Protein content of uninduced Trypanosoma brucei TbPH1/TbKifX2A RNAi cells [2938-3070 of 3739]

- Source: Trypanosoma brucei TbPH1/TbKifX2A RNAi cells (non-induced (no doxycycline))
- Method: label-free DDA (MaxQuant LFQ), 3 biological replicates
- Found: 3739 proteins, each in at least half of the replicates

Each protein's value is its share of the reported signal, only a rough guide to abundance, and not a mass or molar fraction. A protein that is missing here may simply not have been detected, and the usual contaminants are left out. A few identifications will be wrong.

{"Gene": "Tb927.5.1790", "Protein": "Mitochondrial SSU ribosomal protein, putative", "Amount (ppm)": 26, "Seen in": "3/3"}
{"Gene": "Tb927.1.670", "Protein": "conserved protein, unknown function", "Amount (ppm)": 26, "Seen in": "3/3"}
{"Gene": "Tb927.9.6350", "Protein": "inositol-1(or 4)-monophosphatase, putative", "Amount (ppm)": 26, "Seen in": "3/3"}
{"Gene": "Tb927.4.2670", "Protein": "pyroglutamyl-peptidase I, putative", "Amount (ppm)": 26, "Seen in": "3/3"}
{"Gene": "Tb927.4.3180", "Protein": "hypothetical protein, conserved", "Amount (ppm)": 26, "Seen in": "3/3"}
{"Gene": "Tb927.8.5520", "Protein": "hypothetical protein, conserved", "Amount (ppm)": 26, "Seen in": "3/3"}
{"Gene": "Tb927.11.3260", "Protein": "mitochondrial DNA polymerase I protein D, putative", "Amount (ppm)": 26, "Seen in": "3/3"}
{"Gene": "Tb927.10.310", "Protein": "pumillio/PUF RNA binding protein 3", "Amount (ppm)": 26, "Seen in": "3/3"}
{"Gene": "Tb927.7.5140", "Protein": "hypothetical protein, conserved", "Amount (ppm)": 26, "Seen in": "3/3"}
{"Gene": "Tb927.2.2470", "Protein": "Kinetoplastid RNA editing protein 1", "Amount (ppm)": 26, "Seen in": "3/3"}
{"Gene": "Tb927.9.9310", "Protein": "Mitoribosomal SSU assembly factor 3", "Amount (ppm)": 26, "Seen in": "3/3"}
{"Gene": "Tb927.11.7950", "Protein": "kinetoplastid-specific dual specificity phosphatase, putative", "Amount (ppm)": 26, "Seen in": "3/3"}
{"Gene": "Tb927.10.8090", "Protein": "hypothetical protein, conserved", "Amount (ppm)": 25, "Seen in": "3/3"}
{"Gene": "Tb927.11.16710", "Protein": "hypothetical protein, conserved", "Amount (ppm)": 25, "Seen in": "3/3"}
{"Gene": "Tb927.7.5130", "Protein": "hypothetical protein, conserved", "Amount (ppm)": 25, "Seen in": "3/3"}
{"Gene": "Tb927.8.6270", "Protein": "hypothetical protein, conserved", "Amount (ppm)": 25, "Seen in": "3/3"}
{"Gene": "Tb927.10.6200", "Protein": "hypothetical protein, conserved", "Amount (ppm)": 25, "Seen in": "3/3"}
{"Gene": "Tb927.9.10550", "Protein": "Spindle assembly abnormal protein 6 homolog", "Amount (ppm)": 25, "Seen in": "3/3"}
{"Gene": "Tb927.11.14340", "Protein": "exportin 1", "Amount (ppm)": 25, "Seen in": "3/3"}
{"Gene": "Tb927.8.3410", "Protein": "Inositol hexakisphosphate, putative", "Amount (ppm)": 25, "Seen in": "3/3"}
{"Gene": "Tb927.11.15070", "Protein": "Basal body protein", "Amount (ppm)": 25, "Seen in": "3/3"}
{"Gene": "Tb927.5.1120", "Protein": "Phage tail fibre repeat, putative", "Amount (ppm)": 25, "Seen in": "3/3"}
{"Gene": "Tb927.10.9700", "Protein": "Flagellum attachment zone protein 22", "Amount (ppm)": 25, "Seen in": "3/3"}
{"Gene": "Tb927.10.11900", "Protein": "MICOS complex subunit MIC20", "Amount (ppm)": 25, "Seen in": "3/3"}
{"Gene": "Tb927.5.4450", "Protein": "Uncharacterized protein", "Amount (ppm)": 25, "Seen in": "3/3"}
{"Gene": "Tb927.4.2500", "Protein": "eukaryotic translation initiation factor 2-alpha kinase 2", "Amount (ppm)": 25, "Seen in": "3/3"}
{"Gene": "Tb927.8.3680", "Protein": "kinetoplastid kinetochore protein 4", "Amount (ppm)": 25, "Seen in": "3/3"}
{"Gene": "Tb927.6.1850", "Protein": "quiescin sulfhydryl oxidase", "Amount (ppm)": 25, "Seen in": "3/3"}
{"Gene": "Tb927.11.5150", "Protein": "hypothetical protein, conserved", "Amount (ppm)": 25, "Seen in": "3/3"}
{"Gene": "Tb927.7.660", "Protein": "Cupin-like domain containing protein, putative", "Amount (ppm)": 25, "Seen in": "3/3"}
{"Gene": "Tb927.11.11630", "Protein": "LSU ribosomal protein, mitochondrial, putative", "Amount (ppm)": 25, "Seen in": "3/3"}
{"Gene": "Tb927.6.710", "Protein": "dephospho-CoA kinase, putative", "Amount (ppm)": 25, "Seen in": "3/3"}
{"Gene": "Tb927.11.4870", "Protein": "hypothetical protein, conserved", "Amount (ppm)": 25, "Seen in": "3/3"}
{"Gene": "Tb927.5.1680", "Protein": "hypothetical protein, conserved", "Amount (ppm)": 25, "Seen in": "3/3"}
{"Gene": "Tb11.v5.0304", "Protein": "cation transporter, putative", "Amount (ppm)": 25, "Seen in": "3/3"}
{"Gene": "Tb927.10.8910", "Protein": "Nucleoporin NUP181", "Amount (ppm)": 25, "Seen in": "3/3"}
{"Gene": "Tb927.9.4660", "Protein": "hypothetical protein, conserved", "Amount (ppm)": 25, "Seen in": "3/3"}
{"Gene": "Tb927.7.220", "Protein": "CDP-DAG synthase", "Amount (ppm)": 25, "Seen in": "3/3"}
{"Gene": "Tb927.3.2290", "Protein": "chaperone protein DnaJ, putative", "Amount (ppm)": 25, "Seen in": "3/3"}
{"Gene": "Tb927.11.8900", "Protein": "DPCD protein family, putative", "Amount (ppm)": 25, "Seen in": "3/3"}
{"Gene": "Tb927.11.1310", "Protein": "NADH-cytochrome b5 reductase, putative", "Amount (ppm)": 25, "Seen in": "3/3"}
{"Gene": "Tb927.10.11660", "Protein": "hypothetical protein, conserved", "Amount (ppm)": 25, "Seen in": "3/3"}
{"Gene": "Tb927.3.2170", "Protein": "translation elongation factor EF-2, putative", "Amount (ppm)": 25, "Seen in": "3/3"}
{"Gene": "Tb927.10.2860", "Protein": "POC1 centriolar protein homolog", "Amount (ppm)": 25, "Seen in": "3/3"}
{"Gene": "Tb927.9.4250", "Protein": "hypothetical protein, conserved", "Amount (ppm)": 25, "Seen in": "3/3"}
{"Gene": "Tb927.9.3340", "Protein": "hypothetical protein, conserved", "Amount (ppm)": 25, "Seen in": "3/3"}
{"Gene": "Tb927.11.12920", "Protein": "hypothetical protein, conserved", "Amount (ppm)": 25, "Seen in": "3/3"}
{"Gene": "Tb927.6.2150", "Protein": "cell division cycle protein 16 homolog, putative", "Amount (ppm)": 25, "Seen in": "3/3"}
{"Gene": "Tb927.11.8080", "Protein": "btb/poz domain containing protein, putative", "Amount (ppm)": 25, "Seen in": "3/3"}
{"Gene": "Tb927.10.13000", "Protein": "cAMP phosphodiesterase A, putative", "Amount (ppm)": 25, "Seen in": "3/3"}
{"Gene": "Tb927.6.3310", "Protein": "cysteine peptidase, Clan CA, family C2, putative", "Amount (ppm)": 25, "Seen in": "3/3"}
{"Gene": "Tb927.10.2910", "Protein": "splicing factor PTSR1 interacting protein", "Amount (ppm)": 25, "Seen in": "3/3"}
{"Gene": "Tb927.7.7400", "Protein": "Basal body protein", "Amount (ppm)": 25, "Seen in": "2/3"}
{"Gene": "Tb927.11.3890", "Protein": "N(2), N(2)-dimethylguanosine tRNA methyltransferase, putative", "Amount (ppm)": 25, "Seen in": "3/3"}
{"Gene": "Tb927.4.1190", "Protein": "LicD family, putative", "Amount (ppm)": 25, "Seen in": "3/3"}
{"Gene": "Tb927.11.15650", "Protein": "terminal uridylyltransferase 4", "Amount (ppm)": 25, "Seen in": "3/3"}
{"Gene": "Tb927.10.14200", "Protein": "syntaxin 5", "Amount (ppm)": 25, "Seen in": "3/3"}
{"Gene": "Tb927.7.3060", "Protein": "Tripartite Attachment Complex Protein 42", "Amount (ppm)": 25, "Seen in": "3/3"}
{"Gene": "Tb11.v5.0660", "Protein": "histone deacetylase, putative", "Amount (ppm)": 25, "Seen in": "3/3"}
{"Gene": "Tb927.10.3330", "Protein": "DDRGK domain containing protein, putative", "Amount (ppm)": 25, "Seen in": "3/3"}
{"Gene": "Tb927.3.4770", "Protein": "leucine-rich repeat-containing protein", "Amount (ppm)": 25, "Seen in": "3/3"}
{"Gene": "Tb927.9.10630", "Protein": "hypothetical protein, conserved", "Amount (ppm)": 25, "Seen in": "3/3"}
{"Gene": "Tb927.3.3710", "Protein": "Scavenger mRNA decapping enzyme C-term binding, putative", "Amount (ppm)": 25, "Seen in": "3/3"}
{"Gene": "Tb927.4.4060", "Protein": "hypothetical protein, conserved", "Amount (ppm)": 25, "Seen in": "3/3"}
{"Gene": "Tb927.11.2100", "Protein": "Divergent AAA domain containing protein, putative", "Amount (ppm)": 25, "Seen in": "3/3"}
{"Gene": "Tb927.7.3240", "Protein": "Mitochondrial SSU ribosomal protein, putative", "Amount (ppm)": 24, "Seen in": "3/3"}
{"Gene": "Tb927.7.5530", "Protein": "hypothetical protein, conserved", "Amount (ppm)": 24, "Seen in": "3/3"}
{"Gene": "Tb927.10.10130", "Protein": "RNA editing mediator complex protein 1", "Amount (ppm)": 24, "Seen in": "3/3"}
{"Gene": "Tb927.11.16860", "Protein": "Guide RNA binding complex protein 3", "Amount (ppm)": 24, "Seen in": "3/3"}
{"Gene": "Tb927.11.2280", "Protein": "BRO1-like domain/ALIX V-shaped domain binding to HIV, putative", "Amount (ppm)": 24, "Seen in": "3/3"}
{"Gene": "Tb927.3.1140", "Protein": "Surp module, putative", "Amount (ppm)": 24, "Seen in": "3/3"}
{"Gene": "Tb927.11.9820", "Protein": "TZ ciliopathy protein (tectonic), putative", "Amount (ppm)": 24, "Seen in": "3/3"}
{"Gene": "Tb927.11.16380", "Protein": "TPR repeat, putative", "Amount (ppm)": 24, "Seen in": "3/3"}
{"Gene": "Tb927.10.7730", "Protein": "Domain of unknown function (DUF4496), putative", "Amount (ppm)": 24, "Seen in": "3/3"}
{"Gene": "Tb927.9.13240", "Protein": "hypothetical protein, conserved", "Amount (ppm)": 24, "Seen in": "3/3"}
{"Gene": "Tb927.9.12750", "Protein": "hypothetical protein, conserved", "Amount (ppm)": 24, "Seen in": "3/3"}
{"Gene": "Tb927.4.1900", "Protein": "Methyltransferase domain/Methyltransferase involved in Williams-Beuren syndrome, putative", "Amount (ppm)": 24, "Seen in": "2/3"}
{"Gene": "Tb927.9.12150", "Protein": "transport protein particle (TRAPP) subunit, putative", "Amount (ppm)": 24, "Seen in": "3/3"}
{"Gene": "Tb927.3.4590", "Protein": "hypothetical protein, conserved", "Amount (ppm)": 24, "Seen in": "3/3"}
{"Gene": "Tb927.10.12980", "Protein": "Multisite-specific tRNA:(cytosine-C(5))-methyltransferase, putative", "Amount (ppm)": 24, "Seen in": "3/3"}
{"Gene": "Tb927.9.6880", "Protein": "cAMP-specific phosphodiesterase, putative", "Amount (ppm)": 24, "Seen in": "3/3"}
{"Gene": "Tb927.4.610", "Protein": "PX domain containing protein, putative", "Amount (ppm)": 24, "Seen in": "3/3"}
{"Gene": "Tb927.4.460", "Protein": "Alkylated DNA repair protein (alkB homolog), putative", "Amount (ppm)": 24, "Seen in": "3/3"}
{"Gene": "Tb927.7.6440", "Protein": "vesicle transport v-SNARE protein, putative", "Amount (ppm)": 24, "Seen in": "3/3"}
{"Gene": "Tb927.11.4180", "Protein": "PSP1 C-terminal conserved region, putative", "Amount (ppm)": 24, "Seen in": "3/3"}
{"Gene": "Tb927.9.2240", "Protein": "Pseudokinase, putative", "Amount (ppm)": 24, "Seen in": "3/3"}
{"Gene": "Tb927.3.4630", "Protein": "UDP-glucose:glycoprotein glucosyltransferase, putative", "Amount (ppm)": 24, "Seen in": "3/3"}
{"Gene": "Tb927.9.11150", "Protein": "hypothetical protein, conserved", "Amount (ppm)": 24, "Seen in": "3/3"}
{"Gene": "Tb927.6.3070", "Protein": "hypothetical protein, conserved", "Amount (ppm)": 24, "Seen in": "3/3"}
{"Gene": "Tb927.6.1830", "Protein": "Cleavage stimulation factor subunit 50, putative", "Amount (ppm)": 24, "Seen in": "3/3"}
{"Gene": "Tb927.11.11730", "Protein": "MRP protein, putative", "Amount (ppm)": 24, "Seen in": "3/3"}
{"Gene": "Tb927.5.2810", "Protein": "hypothetical protein, conserved", "Amount (ppm)": 24, "Seen in": "3/3"}
{"Gene": "Tb927.9.2560", "Protein": "TLC domain containing protein, putative", "Amount (ppm)": 24, "Seen in": "3/3"}
{"Gene": "Tb927.1.2600", "Protein": "pumilio/PUF RNA binding protein 9", "Amount (ppm)": 24, "Seen in": "3/3"}
{"Gene": "Tb927.7.3520", "Protein": "Mitochondrial pyruvate carrier 2", "Amount (ppm)": 24, "Seen in": "2/3"}
{"Gene": "Tb927.5.820", "Protein": "hypothetical protein, conserved", "Amount (ppm)": 24, "Seen in": "3/3"}
{"Gene": "Tb927.9.13030", "Protein": "QA-SNARE protein putative", "Amount (ppm)": 24, "Seen in": "3/3"}
{"Gene": "Tb927.8.7990", "Protein": "Thioredoxin-like/Protein of unknown function (DUF3638)/Protein of unknown function (DUF3645), putative", "Amount (ppm)": 24, "Seen in": "3/3"}
{"Gene": "Tb927.4.4340", "Protein": "Domain of unknown function (DUF4498), putative", "Amount (ppm)": 24, "Seen in": "3/3"}
{"Gene": "Tb927.8.5670", "Protein": "SUMO-interacting motif-containing protein", "Amount (ppm)": 24, "Seen in": "3/3"}
{"Gene": "Tb927.7.4940", "Protein": "serine peptidase, clan SC, family S9A-like protein", "Amount (ppm)": 24, "Seen in": "3/3"}
{"Gene": "Tb927.11.1040", "Protein": "TFIIF-like transcription factor subunit 1", "Amount (ppm)": 24, "Seen in": "3/3"}
{"Gene": "Tb927.7.530", "Protein": "FYVE zinc finger, putative", "Amount (ppm)": 24, "Seen in": "3/3"}
{"Gene": "Tb927.5.450", "Protein": "NADH dehydrogenase", "Amount (ppm)": 23, "Seen in": "3/3"}
{"Gene": "Tb927.8.5890", "Protein": "histone chaperone ASF1B", "Amount (ppm)": 23, "Seen in": "3/3"}
{"Gene": "Tb927.10.13770", "Protein": "hypothetical protein, conserved", "Amount (ppm)": 23, "Seen in": "2/3"}
{"Gene": "Tb927.3.3370", "Protein": "hypothetical protein, conserved", "Amount (ppm)": 23, "Seen in": "3/3"}
{"Gene": "Tb927.8.8040", "Protein": "kinetoplastid-specific phospho-protein phosphatase, putative", "Amount (ppm)": 23, "Seen in": "3/3"}
{"Gene": "Tb927.4.1310", "Protein": "ZFP family member, putative", "Amount (ppm)": 23, "Seen in": "3/3"}
{"Gene": "Tb927.6.3290", "Protein": "intraflagellar transport protein 20", "Amount (ppm)": 23, "Seen in": "3/3"}
{"Gene": "Tb927.9.2730", "Protein": "hypothetical protein, conserved", "Amount (ppm)": 23, "Seen in": "3/3"}
{"Gene": "Tb927.10.6810", "Protein": "guanylate kinase, putative", "Amount (ppm)": 23, "Seen in": "3/3"}
{"Gene": "Tb927.7.7140", "Protein": "Vta1 like, putative", "Amount (ppm)": 23, "Seen in": "3/3"}
{"Gene": "Tb927.6.4220", "Protein": "mitogen-activated protein kinase 5", "Amount (ppm)": 23, "Seen in": "3/3"}
{"Gene": "Tb927.8.620", "Protein": "", "Amount (ppm)": 23, "Seen in": "3/3"}
{"Gene": "Tb927.11.2990", "Protein": "", "Amount (ppm)": 23, "Seen in": "3/3"}
{"Gene": "Tb927.1.1330", "Protein": "Mitochondrial Editosome-like Complex TUTase", "Amount (ppm)": 23, "Seen in": "3/3"}
{"Gene": "Tb927.11.7670", "Protein": "Cornifin (SPRR) family, putative", "Amount (ppm)": 23, "Seen in": "3/3"}
{"Gene": "Tb927.10.2720", "Protein": "hypothetical protein, conserved", "Amount (ppm)": 23, "Seen in": "3/3"}
{"Gene": "Tb927.8.7370", "Protein": "hypothetical protein", "Amount (ppm)": 23, "Seen in": "3/3"}
{"Gene": "Tb927.4.4740", "Protein": "Sphingosine N-acyltransferase, putative", "Amount (ppm)": 23, "Seen in": "3/3"}
{"Gene": "Tb927.11.10650", "Protein": "Adaptor protein complex AP-3 subunit beta-3", "Amount (ppm)": 23, "Seen in": "3/3"}
{"Gene": "Tb927.4.3410", "Protein": "selenoprotein, putative", "Amount (ppm)": 23, "Seen in": "3/3"}
{"Gene": "Tb927.5.2800", "Protein": "Beta-lactamase superfamily domain containing protein, putative", "Amount (ppm)": 23, "Seen in": "3/3"}
{"Gene": "Tb927.5.3250", "Protein": "hypothetical protein, conserved", "Amount (ppm)": 23, "Seen in": "3/3"}
{"Gene": "Tb927.7.2620", "Protein": "SSU ribosomal protein, mitochondrial, putative", "Amount (ppm)": 23, "Seen in": "3/3"}
{"Gene": "Tb927.6.2540", "Protein": "DREV methyltransferase, putative", "Amount (ppm)": 23, "Seen in": "3/3"}
{"Gene": "Tb927.5.2240", "Protein": "hypothetical protein, conserved", "Amount (ppm)": 23, "Seen in": "3/3"}
{"Gene": "Tb927.4.1280", "Protein": "Tetratricopeptide repeat, putative", "Amount (ppm)": 23, "Seen in": "3/3"}
{"Gene": "Tb927.11.16420", "Protein": "Methyltransferase TYW3, putative", "Amount (ppm)": 23, "Seen in": "3/3"}
{"Gene": "Tb927.5.2690", "Protein": "inositol-1(or 4)-monophosphatase 1, putative", "Amount (ppm)": 23, "Seen in": "3/3"}
{"Gene": "Tb927.11.8450", "Protein": "Amastin surface glycoprotein, putative", "Amount (ppm)": 23, "Seen in": "3/3"}
{"Gene": "Tb927.9.15010", "Protein": "NADH dehydrogenase (ubiquinone) 1 beta subcomplex subunit, putative", "Amount (ppm)": 23, "Seen in": "3/3"}